**Drosophila melanogaster futsch – Microtubule-associated protein futsch**

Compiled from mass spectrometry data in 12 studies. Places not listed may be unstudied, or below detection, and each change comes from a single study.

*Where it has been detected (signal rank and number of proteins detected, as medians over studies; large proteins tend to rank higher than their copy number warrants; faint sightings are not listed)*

  head; #150 of 4600 (4 studies, 6 to 380)
  whole body; #520 of 3100 (3 studies, 450 to 1200)
  flight muscle; #800 of 2200 (1 study)
  larva; #2400 of 5100 (2 studies, 1200 to 3500)
  prepupa; #3100 of 6900 (1 study)

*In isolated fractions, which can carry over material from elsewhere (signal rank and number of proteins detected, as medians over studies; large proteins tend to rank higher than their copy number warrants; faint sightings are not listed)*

  brain, mitochondria; #19 of 2000 (1 study)

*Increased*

  whole Drosophila melanogaster flies; Acetobacter recolonization vs germ-free: 3.8x (n=3)

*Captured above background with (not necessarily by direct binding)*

  nucleic acid affinity pull-downs from lysates of whole Drosophila melanogaster flies; 5' triphosphate dsRNA vs 5' hydroxyl dsRNA: 8x (n=3)

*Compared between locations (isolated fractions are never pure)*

  Drosophila melanogaster; jump muscle vs flight muscle: 1.3x higher (n=2)